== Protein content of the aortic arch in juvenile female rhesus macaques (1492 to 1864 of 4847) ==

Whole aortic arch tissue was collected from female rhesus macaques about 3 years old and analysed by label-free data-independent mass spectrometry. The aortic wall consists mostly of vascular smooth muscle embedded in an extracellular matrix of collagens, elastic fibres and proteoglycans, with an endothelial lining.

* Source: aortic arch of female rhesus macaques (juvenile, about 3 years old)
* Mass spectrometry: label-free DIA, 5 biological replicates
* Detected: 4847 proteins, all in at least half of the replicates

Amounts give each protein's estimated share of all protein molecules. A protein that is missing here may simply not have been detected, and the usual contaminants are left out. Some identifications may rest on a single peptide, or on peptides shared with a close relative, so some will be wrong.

rank	id	name	share (ppm)	seen_in
1492	SH3GLB2	Endophilin-B2	21	5/5
1493	MAP3K20	Mitogen-activated protein kinase kinase kinase 20	21	5/5
1494	CKM	Creatine kinase M-type	21	5/5
1495	EGK_02109	Nidogen-1	20	4/5
1496	OPA1	Dynamin-like GTPase OPA1, mitochondrial	20	5/5
1497	A0A1D5QTJ0		20	5/5
1498	PI15	Peptidase inhibitor 15	20	5/5
1499	KIF1B	plus-end-directed kinesin ATPase	20	5/5
1500	RAB23	Ras-related protein Rab-23	20	5/5
1501	ARPC1A	Actin-related protein 2/3 complex subunit	20	5/5
1502	PECR	Peroxisomal trans-2-enoyl-CoA reductase	20	5/5
1503	EGK_02392	Junctophilin-2	20	5/5
1504	A0A1D5RL27		20	5/5
1505	F7C7H6		20	5/5
1506	CRYL1	L-gulonate 3-dehydrogenase	20	5/5
1507	ECM1	Extracellular matrix protein 1	20	5/5
1508	RPS6KB2	Ribosomal protein S6 kinase	20	5/5
1509	ASAH1	Acid ceramidase	20	5/5
1510	LOC711104	RNA-binding protein Luc7-like	20	5/5
1511	GARS1	Glycine--tRNA ligase	20	5/5
1512	ZNF598	RING-type E3 ubiquitin transferase	20	3/5
1513	H9FRU4		20	5/5
1514	WFS1	Wolframin	20	5/5
1515	ARL2	ADP-ribosylation factor-like protein 2	20	5/5
1516	RAB22A	RAB22A, member RAS onco family	20	5/5
1517	F6QFM9		20	4/5
1518	EGK_13433	Protein sidekick-1	20	5/5
1519	A0A1D5R5B2		20	5/5
1520	PSMA5	Proteasome subunit alpha type	20	5/5
1521	MTFR1L	Mitochondrial fission regulator	20	5/5
1522	TINF2	Magnesium-dependent phosphatase 1	20	5/5
1523	CFHR2	Complement factor H related 5	20	5/5
1524	PFDN5	Prefoldin subunit 5	20	5/5
1525	BCAT2	Branched-chain-amino-acid aminotransferase	20	5/5
1526	F7FLE8		20	5/5
1527	MAPT	Microtubule-associated protein	20	5/5
1528	CRIP2	Cysteine-rich protein 2	20	5/5
1529	KIF21B	Kinesin family member 21B	20	4/5
1530	A0A1D5QEX3		20	5/5
1531	DHODH	Haptoglobin	20	3/5
1532	MOCS2	Molybdopterin synthase sulfur carrier subunit	20	5/5
1533	A0A1D5QL73		20	5/5
1534	F7GYA0		20	5/5
1535	PTPN2	Tyrosine-protein phosphatase non-receptor type	20	4/5
1536	MB	Myoglobin	20	5/5
1537	Mamu-B	MHC class I antigen	20	5/5
1538	MAP7D1	MAP7 domain-containing protein 1	20	5/5
1539	SRSF6	Serine and arginine rich splicing factor 6	20	5/5
1540	EGK_01803	ADP-ribosylation factor-like protein 8A	20	5/5
1541	LOC722431	Peptidase S1 domain-containing protein	20	5/5
1542	EGK_02851	Ig-like domain-containing protein	20	5/5
1543	EGK_05658	LIM and senescent cell antigen-like-containing domain protein	20	5/5
1544	ECI1	Enoyl-CoA delta isomerase 1, mitochondrial	20	5/5
1545	NDUFV2	NADH dehydrogenase [ubiquinone] flavoprotein 2, mitochondrial	20	5/5
1546	TRIM28	Transcription intermediary factor 1-beta	19	5/5
1547	GMDS	GDP-mannose 4,6 dehydratase	19	5/5
1548	TMEM11	Transmembrane protein 11	19	5/5
1549	COL4A4	Collagen type IV alpha 4 chain	19	3/5
1550	STXBP3	Syntaxin-binding protein 3	19	5/5
1551	SDHB	Succinate dehydrogenase [ubiquinone] iron-sulfur subunit, mitochondrial	19	5/5
1552	SORT1	Sortilin	19	5/5
1553	IVD	Isovaleryl-CoA dehydrogenase, mitochondrial	19	5/5
1554	F6X927		19	5/5
1555	F7HKR1		19	5/5
1556	TNS2	Tensin-2	19	5/5
1557	EGK_00555	ADP-ribosylhydrolase ARH3	19	5/5
1558	PDE6D	Retinal rod rhodopsin-sensitive cGMP 3',5'-cyclic phosphodiesterase subunit delta	19	5/5
1559	PPME1	Protein phosphatase methylesterase 1	19	5/5
1560	F6S5A2		19	5/5
1561	A0A1D5Q5U2		19	5/5
1562	MAT2B	Methionine adenosyltransferase 2 subunit beta	19	5/5
1563	KTN1	Kinectin 1	19	5/5
1564	RECQL	ATP-dependent DNA helicase	19	5/5
1565	TMEM97	Transmembrane protein 97	19	4/5
1566	VILL	Villin like	19	5/5
1567	EGK_19765	small monomeric GTPase	19	5/5
1568	A0A1D5Q3P3		19	5/5
1569	MICAL2	F-actin monooxygenase	19	5/5
1570	EGK_04130	Thioredoxin reductase 1, cytoplasmic	19	5/5
1571	ABI1	Abl interactor 1	19	5/5
1572	TMOD3	Tropomodulin-3	19	5/5
1573	LRG1	Leucine rich alpha-2-glycoprotein 1	19	5/5
1574	A0A1D5Q3I6		19	5/5
1575	HNRNPL	Heteroous nuclear ribonucleoprotein L	19	5/5
1576	AGK	Acylglycerol kinase, mitochondrial	19	5/5
1577	OSBP	Oxysterol-binding protein	19	5/5
1578	VMA21	Vacuolar ATPase assembly integral membrane protein VMA21	19	4/5
1579	ACTR10	Actin-related protein 10	19	5/5
1580	GLRX3	Glutaredoxin-3	19	5/5
1581	F7GG28		19	5/5
1582	A0A1D5QKS3		19	5/5
1583	VPS29	Vacuolar protein sorting-associated protein 29	19	5/5
1584	LOC711174	Large ribosomal subunit protein eL21	19	5/5
1585	F6QDA6		19	5/5
1586	A0A1D5QDQ9		19	5/5
1587	A0A1D5R7B1		19	5/5
1588	MARS1	Methionine--tRNA ligase, cytoplasmic	19	5/5
1589	PPP3CA	Serine/threonine-protein phosphatase	19	5/5
1590	IGF2R	Cation-independent mannose-6-phosphate receptor	19	5/5
1591	SNRNP70	U1 small nuclear ribonucleoprotein 70 kDa	19	5/5
1592	GLS	glutaminase	19	5/5
1593	TMEM33	Transmembrane protein 33	19	5/5
1594	CCDC22	Coiled-coil domain-containing protein 22	19	5/5
1595	DYNC1LI2	Dynein light intermediate chain	19	5/5
1596	SUGT1	Protein SGT1 homolog	19	5/5
1597	RAB8B	small monomeric GTPase	19	5/5
1598	PSMD3	26S proteasome non-ATPase regulatory subunit 3	19	5/5
1599	RHOG	Rho-related GTP-binding protein RhoG	19	5/5
1600	A0A1D5Q1D2		19	5/5
1601	CNRIP1	CB1 cannabinoid receptor-interacting protein 1	18	5/5
1602	DENR	Density-regulated protein	18	5/5
1603	LRRFIP1	LRR binding FLII interacting protein 1	18	5/5
1604	LOC702046	Serpin B6	18	5/5
1605	CRELD1	protein disulfide-isomerase	18	5/5
1606	F6RIU8		18	5/5
1607	A0A0H4LVF2	Immunglobulin light chain variable region	18	5/5
1608	A0A1D5RAS1		18	5/5
1609	CTNND1	Catenin delta 1	18	5/5
1610	I2CYY2		18	5/5
1611	ARHGEF17	Rho guanine nucleotide exchange factor 17	18	5/5
1612	CISD2	CDGSH iron-sulfur domain-containing protein 2	18	5/5
1613	LZIC	Protein LZIC	18	5/5
1614	EGK_08185	Netrin-1	18	5/5
1615	TP53I3	Quinone oxidoreductase PIG3 isoform 1	18	5/5
1616	FGL2	Fibroleukin	18	5/5
1617	F7F8K7		18	5/5
1618	LNPK	Endoplasmic reticulum junction formation protein lunapark	18	5/5
1619	HOOK3	Protein Hook homolog 3	18	5/5
1620	PSMB4	Proteasome subunit beta	18	5/5
1621	MACROD1	MACRO domain-containing protein 1	18	5/5
1622	A0A1D5QKD5		18	5/5
1623	A0A1D5QKA9		18	5/5
1624	HIBADH	3-hydroxyisobutyrate dehydrogenase	18	5/5
1625	A0A1D5RCH0		18	5/5
1626	LTC4S	Leukotriene C4 synthase	18	4/5
1627	F7FEL4		18	5/5
1628	EPB41L1	Erythrocyte membrane protein band 4.1 like 1	18	5/5
1629	A0A1D5Q808		18	5/5
1630	A0A1D5Q5D5		18	5/5
1631	PSMF1	Proteasome inhibitor PI31 subunit	18	5/5
1632	ALDH1L2	10-formyltetrahydrofolate dehydrogenase	18	5/5
1633	A0A1D5Q649		18	5/5
1634	UBE2K	Ubiquitin-conjugating enzyme E2 K	18	5/5
1635	ACOT7	palmitoyl-CoA hydrolase	18	4/5
1636	MIEN1	Migration and invasion enhancer 1	18	5/5
1637	LSM3	U6 snRNA-associated Sm-like protein LSm3	18	5/5
1638	MESD	LRP chaperone MESD	18	5/5
1639	AFAP1	Actin filament-associated protein 1	18	5/5
1640	A0A1D5R7G8		18	5/5
1641	VARS1	Valine--tRNA ligase	18	5/5
1642	IMPDH2	Inosine-5'-monophosphate dehydrogenase	18	5/5
1643	A0A1D5QV99		18	5/5
1644	A0A1D5R6X7		18	5/5
1645	LOC717946	U8 snoRNA-decapping enzyme	18	5/5
1646	CD55	Complement decay-accelerating factor	18	5/5
1647	PCCA	Propionyl-CoA carboxylase alpha chain, mitochondrial	17	5/5
1648	A0A0H4LDT8	Immunglobulin light chain variable region	17	5/5
1649	A0A1D5QWM5		17	5/5
1650	CNTN1	Contactin-1	17	5/5
1651	A0A1D5QED4		17	5/5
1652	EGK_07544	Reversion-inducing cysteine-rich protein with Kazal motifs	17	5/5
1653	SNX5	Sorting nexin	17	5/5
1654	TMT1A	Thiol methyltransferase 1A	17	5/5
1655	PSMD1	26S proteasome non-ATPase regulatory subunit 1	17	5/5
1656	F6TM49		17	5/5
1657	TM9SF3	Transmembrane 9 superfamily member	17	5/5
1658	NDUFA11	NADH dehydrogenase [ubiquinone] 1 alpha subcomplex subunit 11	17	5/5
1659	A0A1D5Q253		17	5/5
1660	A0A1D5QXN2		17	5/5
1661	UGDH	UDP-glucose 6-dehydrogenase	17	5/5
1662	EIF3D	Eukaryotic translation initiation factor 3 subunit D	17	5/5
1663	SMOC1	SPARC related modular calcium binding 1	17	5/5
1664	SAFB	Scaffold attachment factor B1 isoform 3	17	5/5
1665	MLEC	Malectin	17	5/5
1666	F1D893	Anti-quaternary epitope monoclonal antibody light chain	17	5/5
1667	FHL3	Four and a half LIM domains protein 3	17	4/5
1668	PSME2	Proteasome activator complex subunit 2	17	5/5
1669	ADISSP	Adipose-secreted signaling protein	17	5/5
1670	UPF1	Regulator of nonsense transcripts 1	17	5/5
1671	A0A1D5QDE4		17	5/5
1672	LTF	Lactotransferrin	17	5/5
1673	PTP4A1	protein-tyrosine-phosphatase	17	5/5
1674	A0A1D5QBF5		17	5/5
1675	A0A1D5RGD0		17	5/5
1676	A0A1D5RJN2		17	5/5
1677	CFP	Properdin	17	5/5
1678	MXRA5	Matrix remodeling associated 5	17	5/5
1679	A0A1D5QB71		17	5/5
1680	A0A1D5Q8W3		17	5/5
1681	CTSZ	Cathepsin Z	17	5/5
1682	GSPT1	G1 to S phase transition 1	17	5/5
1683	DAP	Death-associated protein 1	17	5/5
1684	KLKB1	Plasma kallikrein	17	5/5
1685	A0A1D5RL12		17	5/5
1686	HEBP2	Heme-binding protein 2	17	5/5
1687	A0A1D5Q3N5		17	5/5
1688	EGK_05097	Vitellogenin domain-containing protein	17	4/5
1689	CD248	Endosialin	17	5/5
1690	STRN	Striatin	17	5/5
1691	KANK1	KN motif and ankyrin repeat domains 1	17	5/5
1692	AMOT	Angiomotin	17	5/5
1693	NDUFB8	NADH dehydrogenase [ubiquinone] 1 beta subcomplex subunit 8, mitochondrial	17	5/5
1694	PAK1	non-specific serine/threonine protein kinase	17	5/5
1695	NUCB1	Nucleobindin-1	17	5/5
1696	EGK_04325	RILP-like protein 1	17	5/5
1697	EGK_05434	Dysferlin	17	5/5
1698	PSMA7	Proteasome subunit alpha type	17	5/5
1699	F6SF81		17	5/5
1700	A0A1D5Q3R0		17	5/5
1701	A0A1D5QHI0		17	5/5
1702	HNRNPF	Heterogeneous nuclear ribonucleoprotein F	17	5/5
1703	BRK1	Protein BRICK1	17	5/5
1704	RBM39	RNA binding motif protein 39	17	5/5
1705	UFD1	Ubiquitin recognition factor in ER associated degradation 1	17	5/5
1706	DGKA	Diacylglycerol kinase	17	5/5
1707	SBDS	Ribosome maturation protein SBDS	17	5/5
1708	AZGP1	Zinc-alpha-2-glycoprotein	17	5/5
1709	A0A1D5QWL9		17	5/5
1710	A0A1D5R3L5		17	5/5
1711	A0A1D5QE69		17	5/5
1712	EIF3B	Eukaryotic translation initiation factor 3 subunit B	17	5/5
1713	ATP5PF	ATP synthase peripheral stalk subunit F6, mitochondrial	17	5/5
1714	PCNP	PEST proteolytic signal-containing nuclear protein	17	5/5
1715	F6WRV0		16	5/5
1716	F7ADC4		16	5/5
1717	GSK3B	Glycogen synthase kinase-3 beta	16	5/5
1718	SRSF9	Serine/arginine-rich splicing factor 9	16	5/5
1719	ALYREF	Aly/REF export factor	16	5/5
1720	EGK_00589	Ras-related GTP-binding protein	16	5/5
1721	ENO3	Beta-enolase	16	5/5
1722	EPN1	Epsin 1	16	5/5
1723	GNAI1	Guanine nucleotide-binding protein G(i) subunit alpha-1	16	5/5
1724	CRKL	Crk-like protein	16	5/5
1725	ENDOD1	Endonuclease domain containing 1	16	5/5
1726	A0A1D5R2Y0		16	5/5
1727	VAMP3	Vesicle associated membrane protein 3	16	5/5
1728	F7G3M3		16	5/5
1729	F13A1	Coagulation factor XIII A chain	16	5/5
1730	CHP1	Calcineurin like EF-hand protein 1	16	5/5
1731	THRAP3	Thyroid hormone receptor associated protein 3	16	5/5
1732	MCTS1	Malignant T-cell-amplified sequence	16	5/5
1733	F7EF31		16	5/5
1734	A0A1D5QGF0		16	5/5
1735	DHRS7	Dehydrogenase/reductase 7	16	5/5
1736	PLCH1	Phosphoinositide phospholipase C	16	5/5
1737	A0A1D5QIE6		16	5/5
1738	EGK_10308	procollagen galactosyltransferase	16	5/5
1739	EGK_01687	40S ribosomal protein S25	16	4/5
1740	A0A1D5R9F9		16	5/5
1741	GPC6	Glypican 6	16	5/5
1742	LOC714226	Uncharacterized protein	16	5/5
1743	API5	Apoptosis inhibitor 5	16	5/5
1744	TBC1D13	TBC1 domain family member 13	16	5/5
1745	GSTK1	Glutathione S-transferase kappa	16	5/5
1746	LOC706634	glutathione transferase	16	5/5
1747	A0A1D5Q782		16	5/5
1748	TIMM13	Mitochondrial import inner membrane translocase subunit	16	5/5
1749	FARSA	Phenylalanine--tRNA ligase alpha subunit	16	5/5
1750	NUDC	Nuclear migration protein nudC	16	5/5
1751	SNX17	Sorting nexin-17	16	5/5
1752	SHBG	Sex hormone-binding globulin	16	5/5
1753	EGK_04526	PDZ GRASP-type domain-containing protein	16	5/5
1754	PARP3	Poly [ADP-ribose] polymerase	16	5/5
1755	A0A1D5Q9F0		16	5/5
1756	HDGFL3	HDGF like 3	16	5/5
1757	EGK_11560	Protein kinase C delta type	16	5/5
1758	TFAM	Transcription factor A, mitochondrial	16	5/5
1759	COBLL1	Cordon-bleu WH2 repeat protein like 1	16	5/5
1760	EGK_01256	26S proteasome non-ATPase regulatory subunit 4	16	5/5
1761	PAK2	non-specific serine/threonine protein kinase	16	5/5
1762	COTL1	Coactosin-like protein	16	5/5
1763	ERGIC1	Endoplasmic reticulum-Golgi intermediate compartment protein	16	5/5
1764	PRPH	Vimentin	16	5/5
1765	AARS1	Alanine--tRNA ligase	16	5/5
1766	A0A1D5Q182		16	5/5
1767	A0A1D5QAG1		16	5/5
1768	PRKRA	Protein activator of interferon induced protein kinase EIF2AK2	16	5/5
1769	B3GLCT	Beta-1,3-glucosyltransferase	16	5/5
1770	TBCC	Tubulin-specific chaperone C	16	5/5
1771	F7DT48		16	5/5
1772	NT5C2	Cytosolic purine 5'-nucleotidase	16	5/5
1773	GMPR2	GMP reductase	16	5/5
1774	CZIB	CXXC motif containing zinc binding protein	16	5/5
1775	SGTB	Small glutamine-rich tetratricopeptide repeat-containing protein beta	16	5/5
1776	FAM98A	Family with sequence similarity 98 member A	16	5/5
1777	NIPBL	Nipped-B protein	16	5/5
1778	F7EVE2		16	4/5
1779	UBA3	NEDD8-activating enzyme E1 catalytic subunit	16	5/5
1780	GET1	Guided entry of tail-anchored proteins factor 1	16	5/5
1781	F6VGU6		16	5/5
1782	F7H4K6		16	5/5
1783	TACC1	Transforming acidic coiled-coil containing protein 1	16	5/5
1784	MFN1	Mitofusin 1	16	5/5
1785	F7BPT8		15	5/5
1786	AQR	RNA helicase aquarius	15	5/5
1787	F6ZV06		15	5/5
1788	EGK_21185	NAD(P) transhydrogenase, mitochondrial	15	5/5
1789	RBM25	RNA-binding protein 25	15	5/5
1790	EGK_03108	NADH dehydrogenase [ubiquinone] 1 alpha subcomplex subunit 6	15	5/5
1791	A0A1D5RKV9		15	5/5
1792	PCYT2	ethanolamine-phosphate cytidylyltransferase	15	5/5
1793	ATP6V0A1	V-type proton ATPase subunit a	15	5/5
1794	F7CYX8		15	5/5
1795	OSGEP	N(6)-L-threonylcarbamoyladenine synthase	15	5/5
1796	EGK_05989	Dr1-associated corepressor	15	5/5
1797	SLC12A4	Solute carrier family 12 member 4	15	5/5
1798	HTRA2	Serine protease HTRA2, mitochondrial	15	5/5
1799	ADI1	Acireductone dioxygenase	15	5/5
1800	AGO3	Protein argonaute-3	15	5/5
1801	GPS1	COP9 signalosome complex subunit 1	15	5/5
1802	STAMBP	STAM-binding protein	15	5/5
1803	EFTUD2	116 kDa U5 small nuclear ribonucleoprotein component	15	5/5
1804	PXN	Paxillin	15	5/5
1805	A0A1D5Q5I4		15	4/5
1806	NPLOC4	Nuclear protein localization protein 4 homolog	15	5/5
1807	A0A1D5QMU2		15	5/5
1808	CDC5L	Cell division cycle 5-like protein	15	5/5
1809	VPS13A	Vacuolar protein sorting 13 homolog A	15	5/5
1810	F6XY31		15	5/5
1811	VWF	von Willebrand factor	15	5/5
1812	F7HSJ3		15	5/5
1813	GMFB	Glia maturation factor	15	5/5
1814	A0A1D5RJ26		15	5/5
1815	F6XAG6		15	4/5
1816	TPPP	Tubulin polymerization-promoting protein	15	5/5
1817	PLSCR4	Phospholipid scramblase	15	5/5
1818	A0A1D5RGV4		15	5/5
1819	DCTN4	Dynactin subunit 4	15	5/5
1820	F6XR64		15	5/5
1821	A0A1D5QC65		15	5/5
1822	COPE	Coatomer subunit epsilon	15	5/5
1823	F7HIK9		15	5/5
1824	HIBCH	3-hydroxyisobutyryl-CoA hydrolase	15	5/5
1825	GPC1	Glypican-1	15	5/5
1826	A0A1D5RGH2		15	5/5
1827	A0A1D5QF29		15	4/5
1828	IAH1	Isoamyl acetate-hydrolyzing esterase 1 homolog	15	5/5
1829	TOM1	Target of myb1 membrane trafficking protein	15	5/5
1830	PDCD10	Programmed cell death 10	15	5/5
1831	TRAPPC3	Trafficking protein particle complex subunit	15	5/5
1832	ADIPOQ	Adiponectin, C1Q and collagen domain containing	15	3/5
1833	EXOC1	Exocyst complex component 1	15	5/5
1834	PAIP1	Polyadenylate-binding protein-interacting protein 1	15	5/5
1835	ECPAS	Proteasome adapter and scaffold protein ECM29	15	5/5
1836	EPS8L2	Epidermal growth factor receptor kinase substrate 8-like protein 2	15	4/5
1837	PDK3	Protein-serine/threonine kinase	15	5/5
1838	PITPNB	Phosphatidylinositol transfer protein beta isoform	15	5/5
1839	A0A1D5RL09		15	5/5
1840	A0A1D5QB22		15	5/5
1841	A0A1D5QMB6		15	5/5
1842	LAMTOR1	Ragulator complex protein LAMTOR1	15	5/5
1843	PLXDC2	Plexin domain containing 2	15	5/5
1844	SFN	14-3-3 protein sigma	15	4/5
1845	ADCY5	Adenylate cyclase type 5	15	5/5
1846	MAPRE3	Microtubule-associated protein RP/EB family member 3	15	5/5
1847	BAG2	BAG family molecular chaperone regulator 2	15	5/5
1848	SSRP1	FACT complex subunit SSRP1	15	5/5
1849	KPNA3	Importin subunit alpha	15	5/5
1850	A0A1D5QS32		15	5/5
1851	EGK_20910	Triosephosphate isomerase	15	5/5
1852	CPNE6	Copine-6	15	5/5
1853	A0A1D5QFW7		15	5/5
1854	A0A1D5RGM3		15	4/5
1855	PRPS2	Ribose-phosphate pyrophosphokinase 2	15	5/5
1856	EGK_12329	Tryptase alpha-1	15	5/5
1857	F6T624		15	5/5
1858	EGK_11469	Inositol 1,4,5-trisphosphate receptor	15	5/5
1859	DUSP23	Dual specificity protein phosphatase 23	15	5/5
1860	F6PU89		15	5/5
1861	APH1A	Gamma-secretase subunit APH-1	15	5/5
1862	AIMP2	Aminoacyl tRNA synthase complex-interacting multifunctional protein 2	15	5/5
1863	RAB3D	Ras-related protein Rab-3	15	5/5
1864	TJP2	Tight junction protein 2	15	5/5